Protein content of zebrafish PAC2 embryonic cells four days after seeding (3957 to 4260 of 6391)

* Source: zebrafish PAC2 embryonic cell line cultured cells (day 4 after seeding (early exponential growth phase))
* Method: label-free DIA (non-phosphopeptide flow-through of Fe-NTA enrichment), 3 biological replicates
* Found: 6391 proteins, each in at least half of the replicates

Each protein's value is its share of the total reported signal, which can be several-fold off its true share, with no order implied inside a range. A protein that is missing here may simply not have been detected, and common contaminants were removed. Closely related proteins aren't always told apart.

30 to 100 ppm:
* A0A8M1RTL2
* A0A8M2B4B1
* A0A8M6Z1V2
* A0A8M9PI63
* A0A8M9PIX7
* A0A8M9PQB6
* A0A8M9PSK5
* A0A8N7UR03
* ATP-binding cassette sub-family B member 6 (abcb6a)
* Golgi resident protein GCP60 (acbd3)
* Zgc:112175 (adtrp1)
* Mannosyltransferase (alg9)
* Ankyrin repeat domain-containing protein 13A isoform X1 (ankrd13a)
* Rho guanine nucleotide exchange factor 2 isoform X1 (arhgef2b)
* Rho guanine nucleotide exchange factor 6 isoform X2 (arhgef6)
* Armadillo-like helical domain-containing protein 3 (armh3)
* ATP synthase F1 subunit epsilon (atp5f1e)
* non-specific serine/threonine protein kinase (aurka)
* Beta-2-microglobulin (b2m)
* Breast cancer anti-estrogen resistance protein 1 (bcar1)
* Protein BUD31 homolog (bud31)
* Calcyclin-binding protein (cacybp)
* Chromobox homolog 3a (HP1 gamma homolog, Drosophila) (cbx3a)
* Cyclin-K (ccnk)
* Cyclin-dependent kinase 4 (cdk4)
* cyclin-dependent kinase (cdk6)
* Ceramide transfer protein (cert1a)
* Chromatin assembly factor 1 subunit A (chaf1a)
* Conserved oligomeric Golgi complex subunit 6 (cog6)
* non-specific serine/threonine protein kinase (csnk2a2a)
* Dipeptidyl peptidase 1 (ctsc)
* Si:ch211-113j14.1 (cyp27a2)
* Drebrin (dbn1)
* Density-regulated protein (denr)
* ATP-dependent RNA helicase DHX29 (dhx29)
* Activating signal cointegrator 1 complex subunit 3 (dhx37)
* D4, zinc and double PHD fingers family 2 (dpf2)
* Diphthine methyltransferase (dph7)
* Ephrin-B3 (efnb3b)
* Receptor protein-tyrosine kinase (egfra)
* Eukaryotic translation initiation factor 4E-1A (eif4ea)
* Elongin-B (elob)
* Protein FAM135A isoform X4 (fam135a)
* FAM3 metabolism-regulating-signaling molecule A (fam3a)
* Formin-binding protein 1-like (fnbp1l)
* Fos-related antigen 1a isoform X1 (fosl1a)
* Polypeptide N-acetylgalactosaminyltransferase (galnt2)
* GTPase-activating protein and VPS9 domain-containing protein 1 (gapvd1)
* Glomulin, FKBP associated protein a isoform X1 (glmna)
* N-acetylglucosamine-6-sulfatase (gnsb)
* G-patch domain and KOW motifs-containing protein (gpkow)
* Glutathione peroxidase (gpx4b)
* HAUS augmin-like complex subunit 6 (haus6)
* Haloacid dehalogenase-like hydrolase domain-containing protein 2 (hdhd2)
* Proliferation-associated SNF2-like protein (hells)
* Heterogeneous nuclear ribonucleoprotein H isoform X1 (hnrnph1)
* Homer protein homolog 3b (homer3b)
* Heparan sulfate 2-O-sulfotransferase 1 (hs2st1b)
* Serine protease HTRA1A (htra1a)
* Huntingtin (htt)
* Interleukin 6 cytokine family signal transduce (il6st)
* Im:7138535 (im:7138535)
* Integrator complex subunit 3 (ints3)
* Importin-13 (ipo13b)
* Junctional adhesion molecule 3B (jam3b)
* Jupiter microtubule associated homolog 1b isoform X1 (jpt1b)
* [histone H3]-trimethyl-L-lysine(4) demethylase (kdm5ba)
* Kinesin-like protein (kif5bb)
* Kin of IRRE-like protein 3 (kirrel3a)
* Leucine zipper-EF-hand-containing transmembrane protein 2 (letm2)
* Lipase maturation factor (lmf2a)
* Interferon-induced protein 44-like (LOC100538089)
* Acyl-CoA:lysophosphatidylglycerol acyltransferase 1 (lpgat1)
* Lymphocyte specific protein 1 b isoform 1 (lsp1b)
* Map1lc3b protein (map1lc3b)
* Mitogen-activated protein kinase kinase kinase kinase (map4k3a)
* N6-Methyl-AMP deaminase (mapda)
* E3 ubiquitin-protein ligase MARCHF6 (marchf6)
* Calcium uptake protein 1, mitochondrial (micu1)
* Motile sperm domain-containing 2 (mospd2)
* Peptide chain release factor 1-like, mitochondrial (mtrf1l)
* Unconventional myosin-VI (myo6a)
* Nuclear cap-binding protein subunit 3 (ncbp3)
* Neuroguidin (ngdn)
* NHS-like protein 3 (nhsl3)
* Nitric oxide-associated 1 (noa1)
* N-acetylneuraminate lyase (npl)
* Ribosome biogenesis protein NSA2 homolog (nsa2)
* Organic solute carrier partner 1b (oscp1b)
* Protein polybromo-1 (pbrm1l)
* Pre-B-cell leukemia transcription factor 2 isoform X1 (pbx2)
* Protocadherin 1b (pcdh1b)
* Programmed cell death protein 4 (pdcd4a)
* [Pyruvate dehydrogenase [acetyl-transferring]]-phosphatase 1, mitochondrial (pdp1)
* Protein kinase-containing Z-DNA-binding domains (pkz)
* Protein kinase C (prkcab)
* Pre-mRNA-splicing factor 18 (prpf18)
* Focal adhesion kinase 1 (ptk2aa)
* protein-tyrosine-phosphatase (ptprga)
* Queuine tRNA-ribosyltransferase accessory subunit 2 (qtrt2)
* Quattro (quob)
* Guanine nucleotide exchange factor for Rab-3A isoform X1 (rab3il1)
* RAB42, member RAS oncogene family (rab42b)
* Ras-related protein Rab-4B (rab4b)
* RAB6A, member RAS oncogene family (rab6a)
* Ras-associated and pleckstrin homology domains-containing protein 1b isoform 1 (raph1b)
* Retinoic acid receptor gamma-A (rarga)
* RNA-binding motif protein 34 (rbm34)
* RAB11-binding protein RELCH homolog (relch)
* Ribosome production factor 1 (rpf1)
* RNA polymerase I-specific transcription initiation factor RRN3 (rrn3)
* Replication termination factor 2 (rtf2)
* Protein RUFY3 isoform X2 (rufy3)
* Runt-related transcription factor (runx1)
* S100 calcium-binding protein U (s100u)
* Myotubularin-related protein 13 isoform X2 (sbf2)
* Carboxypeptidase (scpep1)
* Uncharacterized protein si:ch211-113e8.11 (si:ch211-113e8.11)
* Si:ch211-11n16.2 (si:ch211-11n16.2)
* NACHT, LRR and PYD domains-containing protein 3 (si:ch211-236p5.2)
* Uncharacterized protein si:dkey-12l12.1 isoform X1 (si:dkey-12l12.1)
* Mitochondrial glutamate carrier 1 (slc25a22a)
* Transporter (slc6a6b)
* Slit homolog 1 protein (slit1a)
* sphingomyelin phosphodiesterase (smpd2b)
* Sorting nexin 7 (snx7)
* Spartin (spartb)
* Serine/arginine-rich splicing factor 1B (srsf1b)
* RNA polymerase II subunit A C-terminal domain phosphatase SSU72 (ssu72)
* non-specific serine/threonine protein kinase (taok1a)
* TBC1 domain family member 2A (tbc1d2)
* TBC1 domain family, member 2B (tbc1d2b)
* FAST kinase domain-containing protein 4 (tbrg4)
* T-complex 11 (Mouse)-like 1 (tcp11l1)
* Transcription factor A, mitochondrial (tfam)
* Thyroid adenoma-associated protein (thada)
* Translation machinery-associated protein 7 (tma7)
* Trimeric intracellular cation channel type B (tmem38b)
* protein disulfide-isomerase (tmx3b)
* Targeting protein for Xklp2 isoform X2 (tpx2)
* Trafficking protein particle complex subunit 5 (trappc5)
* Golgi apparatus membrane protein TVP23 homolog (tvp23b)
* Thioredoxin, mitochondrial (txn2)
* Thioredoxin domain-containing protein 12 (txndc12)
* Thioredoxin domain-containing protein 15 precursor (txndc15)
* E2 ubiquitin-conjugating enzyme (ube2q2)
* Ubiquitin-like protein 4A (ubl4a)
* Ubiquitin-fold modifier-conjugating enzyme 1 (ufc1)
* Vinculin (vcla)
* Vacuole membrane protein 1 (vmp1)
* Intermembrane lipid transfer protein VPS13A (vps13a)
* WD repeat, SAM and U-box domain-containing protein 1 (wdsub1)
* non-specific serine/threonine protein kinase (wnk1a)
* Transcriptional regulator Kaiso (zbtb33)
* Zinc finger CCHC domain-containing protein 17 (zcchc17)
* Zgc:162698 (zgc:162698)

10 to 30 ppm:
* A0A8M3AVC6
* A0A8M3BE96
* A0A8M6Z706
* A0A8M9PEF7
* A0A8M9PGZ4
* A0A8M9PI17
* A0A8M9PIV6
* A0A8M9Q1J9
* A0A8M9QDR3
* A0A8M9QGJ8
* Abhydrolase domain-containing 17B, depalmitoylase (abhd17b)
* Actin filament-associated protein 1 (afap1)
* Arf-GAP with GTPase, ANK repeat and PH domain-containing protein 3 (agap3)
* Probable RNA/DNA demethylase ALKBH6 (alkbh6)
* Anaphase-promoting complex subunit 2 (anapc2)
* AP-5 complex subunit beta-1 (ap5b1)
* Rho GTPase-activating protein 10 (arhgap10)
* Uncharacterized protein isoform X1 (arhgap46a)
* Aspartyl/asparaginyl beta-hydroxylase isoform X4 (asph)
* Sodium/potassium-transporting ATPase subunit beta (atp1b3b)
* ATP synthase membrane subunit DAPIT, mitochondrial (atp5md)
* Aurora kinase B (aurkb)
* Mitochondrial chaperone BCS1 (bcs1l)
* Protein bicaudal D homolog 2 isoform X2 (bicd2b)
* Bridging integrator 2b (bin2b)
* Brother of CDO (boc)
* Inositol monophosphatase 3 (bpnt2)
* CD2 antigen cytoplasmic tail-binding protein 2 (cd2bp2)
* CDKN2A-interacting protein isoform X2 (cdkn2aip)
* Charged multivesicular body protein 1a (chmp1a)
* Hexosyltransferase (chpfa)
* Protein Churchill (churc1)
* CDGSH iron sulfur domain 1 (cisd1)
* Chloride channel protein (clcn6)
* CAP-Gly domain-containing linker protein 1 isoform X3 (clip1a)
* ATP-dependent Clp protease proteolytic subunit (clpp)
* Calponin (cnn3b)
* CCR4-NOT transcription complex subunit 2 (cnot2)
* CCR4-NOT transcription complex subunit 9 (cnot9)
* COMM domain-containing protein 3 (commd3)
* Deoxyribodipyrimidine photo-lyase (cpdp)
* Protein CASP (cux1b)
* Cytoglobin-2 (cygb2)
* D-2-hydroxyglutarate dehydrogenase, mitochondrial (d2hgdh)
* Probable ATP-dependent RNA helicase DHX40 (dhx40)
* DnaJ (Hsp40) homolog, subfamily B, member 1 (dnajb1a)
* tRNA-uridine aminocarboxypropyltransferase 1 (dtwd1)
* Dynein light chain (dynll2b)
* Elongin-C (eloca)
* Very long chain fatty acid elongase 6 (elovl6)
* ENSBTAP00000016040
* ENSBTAP00000020817
* Steroid hormone receptor ERR1 isoform X1 (esrra)
* Persulfide dioxygenase ETHE1, mitochondrial (ethe1)
* Fatty acyl-CoA reductase (far1)
* Uncharacterized protein LOC436695 (fb49g10)
* peptidylprolyl isomerase (fkbp8)
* Frizzled homolog 2 (fzd2)
* Gem-associated protein 6 (gemin6)
* G kinase-anchoring protein 1 (gkap1)
* Mannose-1-phosphate guanylyltransferase regulatory subunit alpha-A (gmppaa)
* GTP-binding protein 1 (gtpbp1l)
* Heme oxygenase (hmox2a)
* Integrator complex subunit 4 (ints4)
* Integrator complex subunit 5 (ints5)
* Inositol 1,4,5-trisphosphate receptor (itpr1a)
* Histone acetyltransferase (kat7b)
* BTB/POZ domain-containing protein KCTD5a (kctd5a)
* Kinesin-like protein KIF20B isoform X1 (kif20ba)
* Lethal(3)malignant brain tumor-like protein 3 isoform X2 (l3mbtl1b)
* La-related protein 7 (larp7)
* Phospholysine phosphohistidine inorganic pyrophosphate phosphatase (lhpp)
* LIX1-like protein isoform X1 (lix1l)
* Lipoprotein lipase (lpla)
* eEF1A lysine and N-terminal methyltransferase (mettl13)
* Glutathione S-transferase 3, mitochondrial (mgst3a)
* Putative helicase mov-10-B.2 (mov10b.2)
* Large ribosomal subunit protein uL16m (mrpl16)
* Small ribosomal subunit protein bS18m (mrps18c)
* Phosphatidylinositol-3,5-bisphosphate 3-phosphatase MTMR14 isoform X2 (mtmr14)
* Protein MTSS 1 isoform X2 (mtss1)
* Family with sequence similarity 125, member B, duplicate a (mvb12ba)
* NAD(+) kinase (nadkb)
* Alpha-galactosidase (naga)
* Neurofibromin (nf1b)
* Nuclear factor related to kappa-B-binding protein (nfrkb)
* Magnesium transporter NIPA2 isoform X1 (nipa2)
* Neuropilin-1a (nrp1a)
* Origin recognition complex subunit 2 (orc2)
* Lymphokine-activated killer T-cell-originated protein kinase homolog (pbk)
* Protocadherin 2 gamma 10 (pcdh2g10)
* PDZ and LIM domain protein 2 (pdlim2)
* Peroxisomal membrane protein PEX16 (pex16)
* E3 SUMO-protein ligase PIAS1 isoform X1 (pias1b)
* Phospholipase B-like (plbd2)
* DNA-directed RNA polymerase subunit beta (polr3b)
* Protein phosphatase 1, regulatory subunit 13Ba isoform X1 (ppp1r13ba)
* cAMP-dependent protein kinase (prkacab)
* 6-pyruvoyl tetrahydrobiopterin synthase (pts)
* Glutamine-rich 1 (qrich1)
* Ras-related protein Rab-43 (rab43)
* small monomeric GTPase (ralab)
* Rap guanine nucleotide exchange factor 2 (rapgef2a)
* Reticulocalbin 1, EF-hand calcium-binding domain (rcn1)
* Ribonuclease H2 subunit C (rnaseh2c)
* E3 ubiquitin-protein ligase RING2 (rnf2)
* Ribosome-binding protein 1b (rrbp1b)
* rRNA biogenesis protein RRP36 (rrp36)
* Retinoic acid receptor RXR-alpha-A (rxraa)
* Succinate dehydrogenase cytochrome b560 subunit, mitochondrial (sdhc)
* MLL septin-like fusion (septin9a)
* Zinc finger MYM-type protein 4 isoform X3 (si:ch211-266o15.1)
* Intercellular adhesion molecule 1 isoform X2 (si:ch211-74m13.1)
* Histone RNA hairpin-binding protein isoform 1 (slbp)
* Mitoferrin-2 (slc25a28)
* SWI/SNF-related matrix-associated actin-dependent regulator of chromatin subfamily D member 3b isoform X3 (smarcd3b)
* Beta-1-syntrophin (sntb1)
* Snurportin-1 (snupn)
* Transcription factor sox9a (sox9a)
* Cytospin-A (specc1lb)
* Spindlin-1 (spina)
* TAF7 RNA polymerase II, TATA box-binding protein (TBP)-associated factor (taf7)
* Novel protein similar to tapasin (Tpsn) (tapbp.1)
* Uncharacterized protein tbc1d10aa isoform X1 (tbc1d10aa)
* THO complex subunit 3 (thoc3)
* THO complex subunit 7 homolog (thoc7)
* Transmembrane and coiled-coil domain family 3 (tmcc3)
* Novel acetylcholine receptor chaperone (tmem35a)
* Trafficking protein particle complex subunit 6b (trappc6b)
* Tripartite motif containing 35-28 (trim35-28)
* tRNA:m(4)X modification enzyme TRM13 (trmt13)
* Tuberin (tsc2)
* S-adenosyl-L-methionine-dependent tRNA 4-demethylwyosine synthase TYW1 (tyw1)
* NEDD8-conjugating enzyme UBE2F (ube2f)
* Putative E3 ubiquitin-protein ligase UBR7 (ubr7)
* U3 small nucleolar RNA-associated protein 11 (utp11)
* Synaptic vesicle membrane protein VAT-1 homolog (vat1)
* WD repeat-containing protein 20 (wdr20a)
* Integrator complex assembly factor WDR73 (wdr73)
* WD repeat-containing protein 81 (wdr81)
* Splicing factor YJU2 (yju2)
* Zinc finger CCCH domain-containing protein 18 (zc3h18)
* Zgc:123305 (zgc:123305)
* Uncharacterized protein LOC100037380 (zgc:163098)
* Serine/threonine-protein kinase SIK3 homolog (zgc:66101)
* Si:ch211-232b12.5 (zhx3a)
* NFX1-type zinc finger-containing protein 1 (znfx1)
* Zinc finger ZZ-type and EF-hand domain-containing protein 1 isoform X1 (zzef1)